Homo sapiens LAPTM4A (Lysosomal-associated transmembrane protein 4A) [Q15012]

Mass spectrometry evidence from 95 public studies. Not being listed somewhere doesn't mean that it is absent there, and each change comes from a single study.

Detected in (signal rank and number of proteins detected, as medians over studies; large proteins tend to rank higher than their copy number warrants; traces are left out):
  IMR-90 cells; no. 770 of 7500 (1 study)
  bone marrow mesenchymal stem cells; no. 470 of 1700 (1 study)
  BEAS-2B cells; no. 720 of 2500 (1 study)
  hepatic stellate cells; no. 2000 of 6400 (1 study)
  Ewing sarcoma cells; no. 2300 of 7300 (1 study)
  BT-549 cells; no. 1900 of 4800 (1 study)
  1321N1 cells; no. 3000 of 11000 (1 study)
  BT12 cells; no. 1500 of 2400 (1 study)
  293T cells; no. 1700 of 3200 (1 study)
  dermal fibroblasts; no. 2400 of 6200 (2 studies, 780 to 4100)
  iPSC-derived macrophages; no. 3000 of 9100 (1 study)
  SW1463 cells; no. 3000 of 8600 (1 study)
  MIA PaCa-2 cells; no. 2900 of 7700 (2 studies, 1800 to 4000)
  COR-L24 cells; no. 3300 of 8500 (1 study)
  Flp-In 293 cells; no. 3400 of 7700 (1 study)
  GAMG cells; no. 3200 of 7000 (2 studies, 2100 to 4300)
  gingival fibroblasts (Homo sapiens with Human alphaherpesvirus 1); no. 2800 of 5200 (1 study)
  Huh7 cells; no. 4100 of 11000 (1 study)
  keratinocytes; no. 2800 of 4900 (1 study)
  articular chondrocytes; no. 3500 of 7200 (1 study)
  MDA-MB-231 cells; no. 3000 of 4700 (3 studies, 1200 to 4800)
  HepG2 cells; no. 3900 of 7400 (8 studies, middle half 3300 to 4600)
  1BR3-hTERT cells; no. 3900 of 7400 (1 study)
  VL-17A cells; no. 3500 of 6100 (1 study)
  embryonic stem cells; no. 4100 of 7100 (2 studies, 3300 to 5000)
  LNCaP cells; no. 4000 of 6300 (1 study)
  MelJuSo cells; no. 4100 of 6700 (1 study)
  A375 cells; no. 4000 of 6400 (2 studies, 3600 to 4500)
  MCF7 cells; no. 4000 of 6400 (3 studies, 3700 to 4300)
  RKO cells; no. 4300 of 6700 (2 studies, 3600 to 5000)
  osteoblasts; no. 4500 of 7100 (1 study)
  cancer-associated fibroblasts; no. 4300 of 6400 (1 study)
  SaOS-2 cells; no. 4600 of 7000 (1 study)
  induced pluripotent stem cells; no. 5000 of 8000 (3 studies, 3900 to 5000)
  liver sinusoidal endothelial cells; no. 4600 of 6800 (1 study)
  A549 cells; no. 4600 of 6900 (4 studies, 1900 to 6000)
  iPSC-derived neurons; no. 4800 of 7500 (2 studies, 4000 to 5600)
  gastric cancer cell lines; no. 4800 of 7500 (1 study)
  iPSC-derived cardiomyocytes; no. 5300 of 8600 (2 studies, 3300 to 7400)
  HAP1 cells; no. 5400 of 8000 (2 studies, 4900 to 5800)

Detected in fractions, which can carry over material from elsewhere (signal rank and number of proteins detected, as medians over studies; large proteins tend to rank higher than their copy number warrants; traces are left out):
  MRC-5 cells, membranes; no. 88 of 2800 (1 study)
  myoblasts, membranes; no. 110 of 3000 (1 study)
  HEK293T cells, lysosomes; no. 220 of 2700 (1 study)
  IMR-90 cells, insoluble fraction; no. 610 of 7300 (1 study)
  IMR-90 cells, soluble fraction; no. 680 of 7100 (1 study)
  A549 cells, early endosomes (Homo sapiens with Influenza A virus); no. 740 of 7400 (1 study)
  HEK293T cells, extracellular vesicles; no. 540 of 2500 (1 study)
  A549 cells, late endosomes (Homo sapiens with Influenza A virus); no. 930 of 7200 (1 study)
  NB-EBC1 cells, plasma membrane; no. 1000 of 5000 (1 study)
  K562 cells, lysosomal insoluble fraction; no. 930 of 3600 (1 study)
  rhabdomyosarcoma cells, membranes; no. 1300 of 4500 (1 study)

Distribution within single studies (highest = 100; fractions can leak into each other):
  pleura cancer cell lines 100, central nervous system cancer cell lines 84, soft tissue cancer cell lines 74, kidney cancer cell lines 65, down to haematopoietic and lymphoid cancer cell lines 13
  BT-549 cells 100, LCC2 cells 18, HCC1569 cells 16, HCC1187 cells 16, down to SK-BR-3 cells 12
  BT-549 cells 100, HCC1599 cells 27, HCC2157 cells 26, SUM185PE cells 23, down to MDA-MB-468 cells 21
  COR-L24 cells 100, TT cells 6, SU.86.86 cells 3
  GAMG cells 100, HEK293 cells 76, RKO cells 51, HepG2 cells 27, down to MCF7 cells 18
  fractions of MDA-MB-231 cells: small extracellular vesicles 100, blebbisomes 71, motile vesicles 30, large extracellular vesicles 25

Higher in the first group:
  triciribine (6 h) vs DMSO (6 h) — human ALL-SIL T-cell acute lymphoblastic leukemia cells — 1.4x (n=4)
  term vs second trimester gestation — extracellular vesicles isolated from human amniotic fluid — 4.1x (n=6)
  KIF3A knockdown vs control siRNA — human BT-12 atypical teratoid/rhabdoid tumor cells — 2.4x (n=4)
  0.3 µM Compound X (18 h) vs DMSO vehicle — primary human intrahepatic cholangiocytes grown in culture — 1.6x (n=3)
  1% O2 vs 20% O2 for 7 days — primary human coronary artery endothelial cells cultured for 7 days — 18x (n=5)
  Torin plus ATR inhibitor vs Torin alone — cultured human cells (FamC set) — 5.4x (n=4)
  Torin plus ATR inhibitor vs Torin alone — cultured human cells (FamB set) — 7.2x (n=4)
  Q-VD-OPh vs DMSO vehicle — normal human epidermal keratinocytes cultured from neonatal foreskin — 2x (n=3)
  chloroquine vs untreated — human Hap1 cells — 14x (n=2)
  chloroquine vs untreated, both DDI2 knockout — human Hap1 cells — 14x (n=2)
  gefitinib-resistant HCC827/GR vs parental HCC827 — human HCC827 lung adenocarcinoma cells — quantified only in GR resistant (n=3)
  ferric ammonium citrate vs vehicle — human HEK-293 cells — 1.7x (n=3)
  TSPAN3 overexpression vs CD63 overexpression — extracellular vesicles from human HEK-293T cells — 1.7x (n=3)
  Torin2 (24 h) vs DMSO — human HMC3 microglial cells — 3.8x (n=3)
  elesclomol with CuCl2 vs vehicle (DMSO) — human HT-1080 fibrosarcoma cells — 1.5x (n=3)
  RSL3 vs vehicle (DMSO) — human HT-1080 fibrosarcoma cells — 1.8x (n=3)
  1 mM FAC vs untreated — human Huh7 hepatoma cells — 2.2x (n=4)
  10 mM FAC vs untreated — human Huh7 hepatoma cells — 4.7x (n=4)
  1 mM FAC with copper vs untreated — human Huh7 hepatoma cells — 2.4x (n=4)
  10 mM FAC with copper vs untreated — human Huh7 hepatoma cells — 3.2x (n=4)
  MYLIP knockdown vs non-targeting control — lysosomes isolated by Lyso-IP from human K562 CRISPRi cells (total lysosomal extract) — 2x (n=3)
  ATP6V1E1 knockdown vs non-targeting control — lysosomes isolated by Lyso-IP from human K562 CRISPRi cells (total lysosomal extract) — 2.1x (n=3)
  differentiation day 1 (24 h) vs proliferating myoblasts (day -1) — immortalized human KM155C25 skeletal muscle satellite cells — 1.3x (n=3)
  A-83-01 vs no inhibitor, both with TGFb — human LX2 hepatic stellate cells — 1.7x (n=3)
  PLXNB2 siRNA knockdown vs control siRNA, both as clusters — human MDA-MB-231 breast cancer cells — 2.1x (n=3)
  palbociclib (7 days) vs DMSO, in serum-containing medium — human MDA-MB-231 breast cancer cells — 2x (n=2)
  JPH203 plus MK-2206 vs JPH203 alone — human MIA PaCa-2 pancreatic cancer cells — 1.8x (n=3)
  IFN-γ (48 h) vs no IFN-γ, both with PTP4A1 siRNA — human NCI-H1944 lung adenocarcinoma cells — 1.5x (n=3)
  EZH2 inhibitor vs DMSO — human OCI-Ly8 diffuse large B cell lymphoma cells — 1.5x (n=4)
  DOT1L inhibitor plus EZH2 inhibitor vs DMSO — human OCI-Ly8 diffuse large B cell lymphoma cells — 1.8x (n=4)
  10 µM TBBPA vs DMSO (4 days) — in vitro differentiated human SGBS adipocytes — 1.8x (n=4)
  10 µM TBBPA vs DMSO (8 days) — in vitro differentiated human SGBS adipocytes — 16x (n=4)
  10 µM TCBPA vs DMSO (8 days) — in vitro differentiated human SGBS adipocytes — 3.5x (n=4)
  EZH2 inhibitor vs DMSO — human SU-DHL-6 diffuse large B cell lymphoma cells — 1.8x (n=4)
  DOT1L inhibitor plus EZH2 inhibitor vs DMSO — human SU-DHL-6 diffuse large B cell lymphoma cells — 1.6x (n=4)
  tRNALeu(TAA) transfection vs no tRNA, both with 100 nM camptothecin — human TOV-112D ovarian cancer cells treated with transfection reagent — 2.4x (n=3)
  chloroquine vs untreated — small extracellular vesicles from human triple-negative breast cancer cells — 1.6x (n=3)
  chloroquine vs untreated, both in MAP1LC3B knockout — small extracellular vesicles from human triple-negative breast cancer cells — 1.6x (n=2)
  laminar shear stress vs static — human umbilical vein endothelial cells (HUVEC) cultured under flow or static conditions — 5.8x (n=4)

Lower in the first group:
  6 Gy irradiation (48 h) vs untreated, in PBRM1 knockout cells — human 1BR3-hTERT immortalized fibroblasts — 1.4x (n=2)
  22Rv1 prostate cancer cells vs benign RWPE-1 cells, both in MEM — human 22Rv1 prostate cancer cells vs human RWPE-1 benign prostate epithelial cells — 2.5x (n=3)
  shRPL3 with RPL3L expression vs parental RPL3-expressing cells, both with doxycycline for 8 days — human AC16 cardiomyocyte cell line cells — 1.8x (n=3)
  ancestral SARS-CoV-2 (7 days) vs UV-inactivated ancestral virus — human Calu-3 lung adenocarcinoma cells — 1.6x (n=3)
  ancestral SARS-CoV-2 (7 days) vs not infected — human Calu-3 lung adenocarcinoma cells — 1.8x (n=3)
  alpha variant SARS-CoV-2 (7 days) vs not infected — human Calu-3 lung adenocarcinoma cells — 1.9x (n=3)
  TSPAN2 overexpression vs CD63 overexpression — extracellular vesicles from human HEK-293T cells — 12x (n=3)
  diclofenac vs DMSO vehicle — human HepG2 hepatoma cells — 2.6x (n=3)
  vaccinia virus 12 h vs 18 h mock — human HFFF-TERT fibroblasts — 1.9x (n=3)
  vaccinia virus 18 h vs 18 h mock — human HFFF-TERT fibroblasts — 2.7x (n=3)
  replicative senescent vs proliferative, both ATP-supplemented — NP-40-insoluble fraction of human IMR90 lung fibroblasts — 1.6x (n=4)
  Inflachromene (5 days) vs untreated — proliferative early-passage human IMR90 lung fibroblasts — 3.6x (n=3)
  hydrogen peroxide (2 h, lysed 24 h later) vs untreated — proliferative early-passage human IMR90 lung fibroblasts — 1.7x (n=3)
  replicative senescence vs proliferative, both treated with 8 uM Bortezomib for 4 h — human IMR90 lung fibroblasts — 1.5x (n=4)
  Ngn2-induced neurons (18 days) vs hiPSCs — human hiPSC-derived Ngn2-induced neurons vs human hiPSCs — 4.5x (n=2)
  iPSC-derived endothelial cells (day 21) vs undifferentiated iPSCs — human iPSC-derived endothelial cells vs human induced pluripotent stem cells — 3.1x (n=3)
  day 3 of neuronal differentiation vs undifferentiated iPSCs — human KOLF2.1J iPSCs differentiated into neurons in culture — 5.4x (n=5)
  day 7 of neuronal differentiation vs undifferentiated iPSCs — human KOLF2.1J iPSCs differentiated into neurons in culture — 2.3x (n=5)
  day 10 of neuronal differentiation vs undifferentiated iPSCs — human KOLF2.1J iPSCs differentiated into neurons in culture — 1.9x (n=5)
  erdafitinib-resistant vs parental — human JMSU1 bladder cancer cells — 2.5x (n=3)
  differentiation day 2 (48 h) vs proliferating myoblasts (day -1) — immortalized human KM155C25 skeletal muscle satellite cells — 1.4x (n=3)
  differentiation day 3 (72 h) vs proliferating myoblasts (day -1) — immortalized human KM155C25 skeletal muscle satellite cells — 1.5x (n=3)
  LNCaP prostate cancer cells vs benign RWPE-1 cells, both in MEM — human LNCaP prostate cancer cells vs human RWPE-1 benign prostate epithelial cells — quantified only in RWPE-1 MEM (n=3)
  5 uM brequinar (7 days) vs DMSO — human PaTu-8902 pancreatic cancer cells — 1.4x (n=3)
  KSFM vs MEM culture medium in RWPE-1 cells — human RWPE-1 benign prostate epithelial cells — 2.3x (n=3)

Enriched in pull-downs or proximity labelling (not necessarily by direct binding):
  miniTurbo-NEDD4-1 proximity labeling vs miniTurbo alone — streptavidin pull-downs of biotinylated proteins from human T-REx Flp-In HEK293 cells expressing Flag-miniTurbo — quantified only in NEDD4-1 bait (n=2)
  OP-1 probe (10 µM) vs null probe (20 µM) — biotin-azide Neutravidin pull-downs of photo-crosslinked probe-labelled proteins from human SJSA-1 cells — quantified only in OP-1 probe (n=4)

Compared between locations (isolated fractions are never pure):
  hepatic stellate cells vs hepatocytes — Homo sapiens — quantified only in Stellate cells (n=3)
  MoVes vs small EVs — extracellular vesicles from human MDA-MB-231 breast cancer cells — 3x lower (n=3)